== Dynamin-like GTPase OPA1, mitochondrial (eat-3) in Caenorhabditis elegans [Q18965] ==

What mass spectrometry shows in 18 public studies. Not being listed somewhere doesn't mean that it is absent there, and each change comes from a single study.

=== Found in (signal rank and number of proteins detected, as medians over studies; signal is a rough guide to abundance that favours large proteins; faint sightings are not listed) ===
• young adult: rank 920 of 5200 (2 studies, 630 to 1200)
• whole animal: rank 1300 of 5000 (3 studies, 1100 to 2200)
• gonad: rank 960 of 2700 (1 study)
• larva: rank 1700 of 3300 (1 study)
• whole organism: rank 1900 of 4100 (6 studies, 1500 to 2300)
• dauer larva: rank 1700 of 3100 (1 study)
• whole body: rank 2300 of 5100 (4 studies, 2000 to 3300)

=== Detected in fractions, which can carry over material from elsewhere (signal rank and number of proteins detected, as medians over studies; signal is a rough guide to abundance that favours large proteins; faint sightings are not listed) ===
• whole animal, polysomes: rank 680 of 2900 (1 study)
• whole animal, insoluble fraction: rank 1000 of 3900 (1 study)

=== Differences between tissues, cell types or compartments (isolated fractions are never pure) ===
• gonad vs intestine — Caenorhabditis elegans — 5.6x higher (n=3)